LPU83_1077 (Putative conserved protein) in Rhizobium favelukesii

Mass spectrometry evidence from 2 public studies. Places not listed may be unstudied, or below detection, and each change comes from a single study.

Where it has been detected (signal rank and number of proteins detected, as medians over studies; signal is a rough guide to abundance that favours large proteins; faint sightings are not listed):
  cultured cells: rank 240 of 3300 (1 study)

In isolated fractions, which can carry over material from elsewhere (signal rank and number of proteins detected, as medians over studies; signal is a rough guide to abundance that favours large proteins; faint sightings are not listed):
  cultured cells, culture medium: rank 220 of 1000 (1 study)
  cultured cells, membranes: rank 720 of 2800 (1 study)